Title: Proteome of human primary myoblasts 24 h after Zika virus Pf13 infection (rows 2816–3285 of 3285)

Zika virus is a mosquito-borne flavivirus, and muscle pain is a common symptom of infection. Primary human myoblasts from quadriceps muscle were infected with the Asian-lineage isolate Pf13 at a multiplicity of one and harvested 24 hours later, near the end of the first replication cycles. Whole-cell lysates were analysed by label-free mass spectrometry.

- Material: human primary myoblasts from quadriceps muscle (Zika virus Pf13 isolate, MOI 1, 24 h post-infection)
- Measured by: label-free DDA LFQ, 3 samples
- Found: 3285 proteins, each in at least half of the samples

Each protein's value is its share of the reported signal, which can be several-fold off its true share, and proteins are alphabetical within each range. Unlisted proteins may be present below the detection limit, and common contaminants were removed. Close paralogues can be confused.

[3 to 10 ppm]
Protein AAR2 homolog (AAR2); Iron-sulfur clusters transporter ABCB7, mitochondrial (ABCB7); Lysophosphatidylserine lipase ABHD12 (ABHD12); Short/branched chain specific acyl-CoA dehydrogenase, mitochondrial (ACADSB); Acyl-CoA-binding domain-containing protein 5 (ACBD5); Acyl-coenzyme A thioesterase 1 (ACOT1/ACOT2); Alpha-actinin-2 (ACTN2); Disintegrin and metalloproteinase domain-containing protein 17 (ADAM17); A disintegrin and metalloproteinase with thrombospondin motifs 5 (ADAMTS5); Adipose-secreted signaling protein (ADISSP); ADP-ribosylhydrolase ARH1 (ADPRH); Protein argonaute-3 (AGO3); Cytosolic 10-formyltetrahydrofolate dehydrogenase (ALDH1L1); Aldehyde dehydrogenase family 3 member A2 (ALDH3A2); Chitobiosyldiphosphodolichol beta-mannosyltransferase (ALG1); Alpha-1,2-mannosyltransferase ALG9 (ALG9); AMP deaminase 3 (AMPD3); DNA dC->dU-editing enzyme APOBEC-3C (APOBEC3C/APOBEC3F/APOBEC3D); MICOS complex subunit MIC27 (APOOL); Rho guanine nucleotide exchange factor 40 (ARHGEF40); ADP-ribosylation factor-like protein 6-interacting protein 4 (ARL6IP4); Beta-arrestin-1 (ARRB1); Calcium-transporting ATPase type 2C member 1 (ATP2C1); Lipid droplet-regulating VLDL assembly factor AUP1 (AUP1); Cell death regulator Aven (AVEN).
Tyrosine-protein kinase receptor UFO (AXL); Bcl-2-like protein 13 (BCL2L13); Bridging integrator 3 (BIN3); Biogenesis of lysosome-related organelles complex 1 subunit 2 (BLOC1S2); Biorientation of chromosomes in cell division protein 1-like 1 (BOD1L1); BLOC-1-related complex subunit 6 (BORCS6); Bromodomain-containing protein 4 (BRD4/BRD3); Ester hydrolase C11orf54 (C11orf54); Uncharacterized protein C1orf50 (C1orf50); Caspase recruitment domain-containing protein 19 (CARD19); E3 ubiquitin-protein ligase CBL (CBL); Cystathionine beta-synthase (CBS); Chromobox protein homolog 5 (CBX5); Coiled-coil and C2 domain-containing protein 1B (CC2D1B); Coiled-coil domain-containing protein 86 (CCDC86); Coiled-coil domain-containing protein 9 (CCDC9); Vacuolar fusion protein CCZ1 homolog (CCZ1/CCZ1B); CDP-diacylglycerol--inositol 3-phosphatidyltransferase (CDIPT); Cyclin-dependent kinase 5 (CDK5); Cyclin-dependent kinase inhibitor 1 (CDKN1A); CUGBP Elav-like family member 1 (CELF1); Ceramide transfer protein (CERT1); Calcium homeostasis endoplasmic reticulum protein (CHERP); Chondroitin sulfate glucuronyltransferase (CHPF2); Chloride channel CLIC-like protein 1 (CLCC1).
H(+)/Cl(-) exchange transporter 7 (CLCN7); CCHC-type zinc finger nucleic acid binding protein (CNBP); CCR4-NOT transcription complex subunit 3 (CNOT3); CB1 cannabinoid receptor-interacting protein 1 (CNRIP1); Cytochrome c oxidase assembly factor 4 homolog, mitochondrial (COA4); Conserved oligomeric Golgi complex subunit 1 (COG1); Conserved oligomeric Golgi complex subunit 3 (COG3); Conserved oligomeric Golgi complex subunit 8 (COG8); Cleavage and polyadenylation specificity factor subunit 1 (CPSF1); Cellular retinoic acid-binding protein 2 (CRABP2); Lambda-crystallin homolog (CRYL1); Quinone oxidoreductase-like protein 1 (CRYZL1); Chondroitin sulfate proteoglycan 4 (CSPG4); Beta-catenin-like protein 1 (CTNNBL1); Cullin-7 (CUL7); Lipoamide acyltransferase component of branched-chain alpha-keto acid dehydrogenase complex, mitochondrial (DBT); Dephospho-CoA kinase domain-containing protein (DCAKD); Deoxycytidine kinase (DCK); Serine/threonine-protein kinase DCLK1 (DCLK1); Serine/threonine-protein kinase DCLK2 (DCLK2); ATP-dependent RNA helicase DDX18 (DDX18); Probable ATP-dependent RNA helicase DDX20 (DDX20); ATP-dependent RNA helicase DDX24 (DDX24); ATP-dependent RNA helicase DDX54 (DDX54); DENN domain-containing protein 10 (DENND10/DENND10P1).
DENN domain-containing protein 4C (DENND4C); 7-dehydrocholesterol reductase (DHCR7); Polyprenol dehydrogenase (DHRSX); Death-inducer obliterator 1 (DIDO1); Dickkopf-related protein 3 (DKK3); DnaJ homolog subfamily A member 3, mitochondrial (DNAJA3); DnaJ homolog subfamily B member 12 (DNAJB12); DnaJ homolog subfamily B member 2 (DNAJB2); Dynein light chain 2, cytoplasmic (DYNLL2); Ethylmalonyl-CoA decarboxylase (ECHDC1); Selenocysteine-specific elongation factor (EEFSEC); EGF-containing fibulin-like extracellular matrix protein 1 (EFEMP1); Egl nine homolog 1 (EGLN1); Elastin (ELN); Elongator complex protein 1 (ELP1); Ribosomal RNA small subunit methyltransferase NEP1 (EMG1); Echinoderm microtubule-associated protein-like 3 (EML3); Mammalian ependymin-related protein 1 (EPDR1); Fatty acid-binding protein, heart (FABP3); Fatty acid desaturase 3 (FADS3); Protein FAM177A1 (FAM177A1); RNA 2'-O-methyltransferase FBLL1 (FBLL1); F-box/LRR-repeat protein 18 (FBXL18); F-BAR and double SH3 domains protein 1 (FCHSD1); FLYWCH family member 2 (FLYWCH2).
Fibronectin type-III domain-containing protein 3A (FNDC3A); Protein farnesyltransferase subunit beta (FNTB); Fos-related antigen 2 (FOSL2); N-acetylgalactosamine-6-sulfatase (GALNS); Polypeptide N-acetylgalactosaminyltransferase 5 (GALNT5); Guanylate-binding protein 2 (GBP2); Glutamine--fructose-6-phosphate aminotransferase [isomerizing] 2 (GFPT2); Growth hormone-inducible transmembrane protein (GHITM); Glutamine synthetase (GLUL); Guanine nucleotide-binding protein G(i) subunit alpha-1 (GNAI1); Glypican-1 (GPC1); GPN-loop GTPase 1 (GPN1); Transmembrane glycoprotein NMB (GPNMB); Glutathione S-transferase theta-2B (GSTT2B/GSTT2); GTP-binding protein 1 (GTPBP1); Intracellular hyaluronan-binding protein 4 (HABP4); 2-hydroxyacyl-CoA lyase 1 (HACL1); Hyaluronan synthase 1 (HAS1); Protein deacetylase HDAC6 (HDAC6); Guanosine-3',5'-bis(diphosphate) 3'-pyrophosphohydrolase MESH1 (HDDC3); HEAT repeat-containing protein 5A (HEATR5A); E3 ubiquitin-protein ligase HECTD3 (HECTD3); Protein HGH1 homolog (HGH1); Huntingtin-interacting protein 1 (HIP1); Homer protein homolog 3 (HOMER3).
Protein Red (IK); Importin-11 (IPO11); Importin-8 (IPO8); Integrin beta-3 (ITGB3); Protein ITPRID2 (ITPRID2); Intersectin-1 (ITSN1); Intersectin-2 (ITSN2); Junctional adhesion molecule C (JAM3); Junctional cadherin 5-associated protein (JCAD); Inner nuclear membrane protein Man1 (LEMD3); VIP36-like protein (LMAN2L); Leupaxin (LPXN); DISP complex protein LRCH3 (LRCH3); E3 ubiquitin-protein ligase LRSAM1 (LRSAM1); Lanosterol synthase (LSS); Mucosa-associated lymphoid tissue lymphoma translocation protein 1 (MALT1); Mitogen-activated protein kinase 8 (MAPK8/MAPK10); Serine/threonine-protein kinase MARK2 (MARK2); Microfibrillar-associated protein 1 (MFAP1); Alpha-1,3-mannosyl-glycoprotein 4-beta-N-acetylglucosaminyltransferase B (MGAT4B); Monoglyceride lipase (MGLL); Glutathione S-transferase 3, mitochondrial (MGST3); Melanoma inhibitory activity protein 2 (MIA2); Calcium uptake protein 1, mitochondrial (MICU1); Motile sperm domain-containing protein 2 (MOSPD2).
Multiple PDZ domain protein (MPDZ); Double-strand break repair protein MRE11 (MRE11); Large ribosomal subunit protein bL21m (MRPL21); Large ribosomal subunit protein mL48 (MRPL48); Large ribosomal subunit protein mL49 (MRPL49); Small ribosomal subunit protein mS27 (MRPS27); mRNA turnover protein 4 homolog (MRTO4); Methionine-R-sulfoxide reductase B3 (MSRB3); Multivesicular body subunit 12A (MVB12A); Matrix remodeling-associated protein 8 (MXRA8); Neurochondrin (NCDN); Nuclear receptor corepressor 2 (NCOR2); Bifunctional heparan sulfate N-deacetylase/N-sulfotransferase 1 (NDST1); NADH dehydrogenase [ubiquinone] 1 beta subcomplex subunit 9 (NDUFB9); NADH dehydrogenase [ubiquinone] 1 subunit C2 (NDUFC2/NDUFC2-KCTD14); NADH dehydrogenase [ubiquinone] iron-sulfur protein 6, mitochondrial (NDUFS6); NADH dehydrogenase [ubiquinone] iron-sulfur protein 8, mitochondrial (NDUFS8); Ribosome quality control complex subunit NEMF (NEMF); NF-kappa-B inhibitor beta (NFKBIB); NFU1 iron-sulfur cluster scaffold homolog, mitochondrial (NFU1); H/ACA ribonucleoprotein complex subunit 2 (NHP2); Nischarin (NISCH); 5'-nucleotidase domain-containing protein 1 (NT5DC1); Diphosphoinositol polyphosphate phosphohydrolase 1 (NUDT3); Nuclear pore complex protein Nup107 (NUP107).
Nuclear pore complex protein Nup160 (NUP160); Nucleoporin p58/p45 (NUP58); Nuclear pore complex protein Nup85 (NUP85); Protein odr-4 homolog (ODR4); Opioid growth factor receptor (OGFR); Prolyl 4-hydroxylase subunit alpha-3 (P4HA3); Transmembrane prolyl 4-hydroxylase (P4HTM); RNA polymerase II-associated factor 1 homolog (PAF1); PCI domain-containing protein 2 (PCID2); Prenylcysteine oxidase 1-like (PCYOX1L); Dual specificity calcium/calmodulin-dependent 3',5'-cyclic nucleotide phosphodiesterase 1C (PDE1C); Retinal rod rhodopsin-sensitive cGMP 3',5'-cyclic phosphodiesterase subunit delta (PDE6D); 3-phosphoinositide-dependent protein kinase 1 (PDPK1/PDPK2P); Inactive tyrosine-protein kinase PEAK1 (PEAK1); Geranylgeranyl transferase type-1 subunit beta (PGGT1B); Glycerol-3-phosphate phosphatase (PGP); Phosphatidylinositol 4-kinase type 2-alpha (PI4K2A); PIH1 domain-containing protein 1 (PIH1D1); Polycystin-2 (PKD2); Serine/threonine-protein kinase N1 (PKN1); Serine/threonine-protein kinase N2 (PKN2); Tissue-type plasminogen activator (PLAT); Pleiotropic regulator 1 (PLRG1); Plexin-A3 (PLXNA3); DNA-directed RNA polymerases I and III subunit RPAC1 (POLR1C).
Serine/threonine-protein phosphatase 6 regulatory subunit 2 (PPP6R2); Major prion protein (PRNP); U4/U6 small nuclear ribonucleoprotein Prp3 (PRPF3); Proteasome assembly chaperone 2 (PSMG2); Pumilio homolog 3 (PUM3); Ras-related protein Rab-12 (RAB12); Ras-related protein Rab-22A (RAB22A); Prenylated Rab acceptor protein 1 (RABAC1); Rab-like protein 6 (RABL6); Ras-related protein Rap-2c (RAP2C/RAP2A); Ribonucleoprotein PTB-binding 1 (RAVER1); E3 ubiquitin-protein ligase RBBP6 (RBBP6); Serine hydrolase RBBP9 (RBBP9); RNA-binding protein 15 (RBM15); Pre-mRNA-splicing factor RBM22 (RBM22); RNA-binding protein 26 (RBM26); RNA-binding protein 28 (RBM28); RNA-binding protein with multiple splicing (RBPMS); RalBP1-associated Eps domain-containing protein 1 (REPS1); Reticulophagy regulator 3 (RETREG3); All-trans-retinol 13,14-reductase (RETSAT); Man(5)GlcNAc(2)-PP-dolichol translocation protein RFT1 (RFT1); Receptor-interacting serine/threonine-protein kinase 1 (RIPK1); Regulator of microtubule dynamics protein 1 (RMDN1); Rho-related GTP-binding protein RhoE (RND3).
RING finger protein 11 (RNF11); E3 ubiquitin-protein ligase RNF170 (RNF170); RNA-binding protein with serine-rich domain 1 (RNPS1); Replication protein A 14 kDa subunit (RPA3); RRP15-like protein (RRP15); RUS family member 1 (RUSF1); Protein S100-A2 (S100A2); Protein Smaug homolog 2 (SAMD4B); Myotubularin-related protein 5 (SBF1); SR-related and CTD-associated factor 4 (SCAF4); Secretory carrier-associated membrane protein 4 (SCAMP4); Retinoid-inducible serine carboxypeptidase (SCPEP1); Secernin-3 (SCRN3); Semaphorin-3C (SEMA3C); Selenide, water dikinase 2 (SEPHS2); Septin-5 (SEPTIN5); Leucine-rich repeat protein SHOC-2 (SHOC2); Solute carrier family 12 member 2 (SLC12A2); Mitochondrial dicarboxylate carrier (SLC25A10); Mitochondrial glutamate carrier 1 (SLC25A22/SLC25A18); Proton-coupled zinc antiporter SLC30A1 (SLC30A1); Kanadaptin (SLC4A1AP); SWI/SNF-related matrix-associated actin-dependent regulator of chromatin subfamily B member 1 (SMARCB1); SWI/SNF-related matrix-associated actin-dependent regulator of chromatin subfamily E member 1 (SMARCE1); Small integral membrane protein 20 (SMIM20).
Sphingomyelin phosphodiesterase 4 (SMPD4); Serine palmitoyltransferase 2 (SPTLC2); Sulfide:quinone oxidoreductase, mitochondrial (SQOR); Proto-oncogene tyrosine-protein kinase Src (SRC); RNA polymerase II subunit A C-terminal domain phosphatase SSU72 (SSU72); StAR-related lipid transfer protein 13 (STARD13); Signal transducer and activator of transcription 6 (STAT6); Starch-binding domain-containing protein 1 (STBD1); Serine/threonine-protein kinase 26 (STK26); Serine/threonine-protein kinase 4 (STK4); TGF-beta-activated kinase 1 and MAP3K7-binding protein 2 (TAB2); Translational activator of cytochrome c oxidase 1 (TACO1); Transcription initiation factor TFIID subunit 7 (TAF7); Phosphatidate cytidylyltransferase, mitochondrial (TAMM41); Threonine--tRNA ligase 2, cytoplasmic (TARS3); TBC1 domain family member 10A (TBC1D10A); TBC1 domain family member 2B (TBC1D2B); Tubulin-specific chaperone cofactor E-like protein (TBCEL); Transducin beta-like protein 3 (TBL3); Thiamine-triphosphatase (THTPA); Mitochondrial import inner membrane translocase subunit Tim8 A (TIMM8A); Transmembrane emp24 domain-containing protein 1 (TMED1); Transmembrane protein 106B (TMEM106B); Transmembrane protein 237 (TMEM237); Transmembrane protein 87A (TMEM87A).
Tumor necrosis factor alpha-induced protein 2 (TNFAIP2); Tumor necrosis factor receptor superfamily member 10B (TNFRSF10B); Troponin C, slow skeletal and cardiac muscles (TNNC1); Tubulin polymerization-promoting protein family member 3 (TPPP3); Tripartite motif-containing protein 5 (TRIM5); tRNA (guanine(37)-N(1))-methyltransferase (TRMT5); tRNA (adenine(58)-N(1))-methyltransferase non-catalytic subunit TRM6 (TRMT6); Tetratricopeptide repeat protein 4 (TTC4); Tetratricopeptide repeat protein 9A (TTC9); UDP-N-acetylhexosamine pyrophosphorylase-like protein 1 (UAP1L1); Ubiquitin-conjugating enzyme E2 Q1 (UBE2Q1); Ubiquitin-protein ligase E3C (UBE3C); Ubiquilin-4 (UBQLN4); UBX domain-containing protein 7 (UBXN7); Ufm1-specific protease 2 (UFSP2); Unconventional prefoldin RPB5 interactor 1 (URI1); Vesicle transport protein USE1 (USE1); Ubiquitin carboxyl-terminal hydrolase 39 (USP39); Ubiquitin carboxyl-terminal hydrolase 8 (USP8); Protein VAC14 homolog (VAC14); Spermatogenesis-defective protein 39 homolog (VIPAS39); Vacuolar protein sorting-associated protein 37B (VPS37B); Syndetin (VPS50); Vacuolar protein sorting-associated protein 51 homolog (VPS51); Vacuolar protein sorting-associated protein 53 homolog (VPS53).
Vesicle transport through interaction with t-SNAREs homolog 1A (VTI1A); WW domain-binding protein 2 (WBP2); WD repeat-containing protein 13 (WDR13); WD repeat-containing protein 36 (WDR36); WD repeat-containing protein 48 (WDR48); WD repeat domain phosphoinositide-interacting protein 1 (WIPI1); Protein WWC2 (WWC2); Exportin-5 (XPO5); Protein yippee-like 5 (YPEL5); Transcriptional repressor protein YY1 (YY1/YY2); Zinc finger CCCH domain-containing protein 7B (ZC3H7B); Cytoplasmic 60S subunit biogenesis factor ZNF622 (ZNF622); NFX1-type zinc finger-containing protein 1 (ZNFX1).

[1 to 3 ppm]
Aladin (AAAS); Angio-associated migratory cell protein (AAMP); sn-1-specific diacylglycerol lipase ABHD11 (ABHD11); Phosphatidylserine lipase ABHD16A (ABHD16A); Tyrosine-protein kinase ABL1 (ABL1); Acetyl-CoA carboxylase 1 (ACACA); A disintegrin and metalloproteinase with thrombospondin motifs 1 (ADAMTS1); Afadin (AFDN); 1-acyl-sn-glycerol-3-phosphate acyltransferase alpha (AGPAT1); Aldehyde dehydrogenase, mitochondrial (ALDH2); E3 ubiquitin-protein ligase AMFR (AMFR); Serine/threonine-protein phosphatase 6 regulatory ankyrin repeat subunit A (ANKRD28); Rho guanine nucleotide exchange factor 5 (ARHGEF5); Armadillo repeat-containing protein 8 (ARMC8).
Activating signal cointegrator 1 complex subunit 1 (ASCC1); Atlastin-2 (ATL2); Copper-transporting ATPase 1 (ATP7A); Attractin (ATRN); Ataxin-3 (ATXN3); Late secretory pathway protein AVL9 homolog (AVL9); BRISC and BRCA1-A complex member 2 (BABAM2); C2 domain-containing protein 2 (C2CD2); Calmodulin-regulated spectrin-associated protein 1 (CAMSAP1); Protein CASC3 (CASC3); Caspase-6 (CASP6); Cadherin-15 (CDH15); Inhibitor of nuclear factor kappa-B kinase subunit alpha (CHUK); Protein CLN8 (CLN8).
CCR4-NOT transcription complex subunit 11 (CNOT11); CCR4-NOT transcription complex subunit 2 (CNOT2); Cytochrome c oxidase assembly factor 6 homolog (COA6); Conserved oligomeric Golgi complex subunit 6 (COG6); Coronin-2B (CORO2B); Alpha-catulin (CTNNAL1); RNA polymerase-associated protein CTR9 homolog (CTR9); Ubiquitin carboxyl-terminal hydrolase CYLD (CYLD); CYFIP-related Rac1 interactor A (CYRIA); Probable ATP-dependent RNA helicase DDX41 (DDX41); Probable ATP-dependent RNA helicase DDX47 (DDX47); Probable ATP-dependent RNA helicase DDX56 (DDX56); Dehydrogenase/reductase SDR family member 1 (DHRS1); Endoribonuclease Dicer (DICER1).
Dynein axonemal assembly factor 5 (DNAAF5); Mitochondrial import inner membrane translocase subunit TIM14 (DNAJC19); Deoxyribonuclease-1-like 1 (DNASE1L1); Dedicator of cytokinesis protein 1 (DOCK1); Deoxyhypusine hydroxylase (DOHH); Eukaryotic translation initiation factor 2D (EIF2D); ER membrane protein complex subunit 3 (EMC3); Electron transfer flavoprotein-ubiquinone oxidoreductase, mitochondrial (ETFDH); Exosome complex component RRP42 (EXOSC7); Protein FAM107B (FAM107B); Ferrochelatase, mitochondrial (FECH); FAD synthase (FLAD1); Guanine nucleotide-binding protein subunit beta-4 (GNB4); Glycerol-3-phosphate dehydrogenase 1-like protein (GPD1L).
Protein GPR107 (GPR107); G-protein-signaling modulator 1 (GPSM1); HIG1 domain family member 1A, mitochondrial (HIGD1A); Isochorismatase domain-containing protein 1 (ISOC1); Integrin alpha-1 (ITGA1); Junctophilin-2 (JPH2); BTB/POZ domain-containing protein KCTD5 (KCTD5); Uncharacterized protein KIAA2013 (KIAA2013); Kin of IRRE-like protein 1 (KIRREL1); Endoribonuclease LACTB2 (LACTB2); EKC/KEOPS complex subunit LAGE3 (LAGE3); Lysocardiolipin acyltransferase 1 (LCLAT1); Galectin-8 (LGALS8); Lysophosphatidylcholine acyltransferase 1 (LPCAT1).
Putative RNA-binding protein Luc7-like 1 (LUC7L); Mitogen-activated protein kinase kinase kinase 7 (MAP3K7); MAP/microtubule affinity-regulating kinase 3 (MARK3); Mesenteric estrogen-dependent adipogenesis protein (MEDAG); Uroporphyrinogen-III synthase (Mgu); MICAL-like protein 2 (MICALL2); Misshapen-like kinase 1 (MINK1); Large ribosomal subunit protein bL28m (MRPL28); Large ribosomal subunit protein mL39 (MRPL39); Large ribosomal subunit protein mL40 (MRPL40); Large ribosomal subunit protein mL46 (MRPL46); Small ribosomal subunit protein mS22 (MRPS22); Metastasis-associated protein MTA1 (MTA1); Mitotic-spindle organizing protein 2A (MZT2A/MZT2B).
Cytoplasmic protein NCK2 (NCK2); Negative elongation factor E (NELFE); NACHT, LRR and PYD domains-containing protein 10 (NLRP10); Glycylpeptide N-tetradecanoyltransferase 2 (NMT2); Polynucleotide 5'-hydroxyl-kinase NOL9 (NOL9); NEDD8 ultimate buster 1 (NUB1); Diphosphoinositol polyphosphate phosphohydrolase 2 (NUDT4); Nucleoporin NUP188 (NUP188); Nucleoporin Nup37 (NUP37); OCIA domain-containing protein 2 (OCIAD2); ORM1-like protein 3 (ORMDL3); Mitochondrial inner membrane protein OXA1L (OXA1L); Serine/threonine-protein kinase PAK 4 (PAK4); Protein PALS1 (PALS1).
Protein RRP5 homolog (PDCD11); Chronophin (PDXP); Pyroglutamyl-peptidase 1 (PGPEP1); Phosphatidylinositol 4-kinase alpha (PI4KA); Phosphatidylinositol 3-kinase regulatory subunit beta (PIK3R2); Phosphatidylinositol 4-phosphate 5-kinase type-1 gamma (PIP5K1C); Urokinase-type plasminogen activator (PLAU); Inositol hexakisphosphate and diphosphoinositol-pentakisphosphate kinase 2 (PPIP5K2); Protoporphyrinogen oxidase (PPOX); Serine/threonine-protein kinase PRP4 homolog (PRP4K); Pre-mRNA-splicing factor 38B (PRPF38B); Protein PRRC2B (PRRC2B); Protein prenyltransferase alpha subunit repeat-containing protein 1 (PTAR1); Small ribosomal subunit protein mS39 (PTCD3).
Ran-binding protein 6 (RANBP6); Rap guanine nucleotide exchange factor 2 (RAPGEF2); RanBP2-like and GRIP domain-containing protein 3 (RGPD3/RGPD4); Mitochondrial Rho GTPase 2 (RHOT2); Sacsin (SACS); Protein adenylyltransferase SelO, mitochondrial (SELENOO); Sharpin (SHARPIN); Electrogenic sodium bicarbonate cotransporter 1 (SLC4A4); Schlafen family member 5 (SLFN5); Stromal membrane-associated protein 2 (SMAP2); Structural maintenance of chromosomes protein 4 (SMC4); Histone-lysine N-methyltransferase SMYD3 (SMYD3); Sorting nexin-33 (SNX33); Protein SREK1IP1 (SREK1IP1).
SURP and G-patch domain-containing protein 2 (SUGP2); Rho GTPase-activating protein SYDE1 (SYDE1); Symplekin (SYMPK); Transforming acidic coiled-coil-containing protein 1 (TACC1); Protein TANC2 (TANC2); TBC1 domain family member 4 (TBC1D4); Thymocyte nuclear protein 1 (THYN1); Mitochondrial import inner membrane translocase subunit Tim29 (TIMM29); Transmembrane 9 superfamily member 1 (TM9SF1); Trafficking protein particle complex subunit 11 (TRAPPC11); Trafficking protein particle complex subunit 12 (TRAPPC12); Trafficking protein particle complex subunit 6B (TRAPPC6B); tRNA (adenine(58)-N(1))-methyltransferase catalytic subunit TRMT61A (TRMT61A); Transient receptor potential cation channel subfamily V member 2 (TRPV2).
Tuberin (TSC2); Pre-rRNA-processing protein TSR1 homolog (TSR1); Something about silencing protein 10 (UTP3); Vacuolar protein sorting-associated protein 37A (VPS37A); Zinc finger C2HC domain-containing protein 1A (ZC2HC1A); Zinc finger CCCH domain-containing protein 11A (ZC3H11A); Zinc finger FYVE domain-containing protein 1 (ZFYVE1); Zinc finger FYVE domain-containing protein 16 (ZFYVE16).

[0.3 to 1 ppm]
A-kinase anchor protein 11 (AKAP11); Apoptotic protease-activating factor 1 (APAF1); BLOC-2 complex member HPS5 (HPS5); Alpha-N-acetylglucosaminidase (NAGLU); RAD50-interacting protein 1 (RINT1); Regulatory-associated protein of mTOR (RPTOR); Serine/threonine-protein kinase 11-interacting protein (STK11IP); TRPM8 channel-associated factor 1 (TCAF1); Ubiquitin carboxyl-terminal hydrolase 11 (USP11).